# CHLRE_05g243050v5 – Thioredoxin domain-containing protein in Chlamydomonas reinhardtii

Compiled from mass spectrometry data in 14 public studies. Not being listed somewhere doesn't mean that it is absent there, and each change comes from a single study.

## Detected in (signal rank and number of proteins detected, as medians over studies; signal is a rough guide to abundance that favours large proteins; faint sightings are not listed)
• cultured cells — rank 920 of 2300 (13 studies, middle half 730 to 990)

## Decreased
• very low CO2 (24 h) vs high CO2, in wild type [Chlamydomonas reinhardtii CC-4349 cells grown photoautotrophically]: 2.1x (n=6)

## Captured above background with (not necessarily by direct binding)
• HA-tagged uL5 pull-down (chloramphenicol) vs untagged control pull-down [anti-HA pull-downs from Chlamydomonas reinhardtii cells]: quantified only in uL5 chloramphenicol (n=3)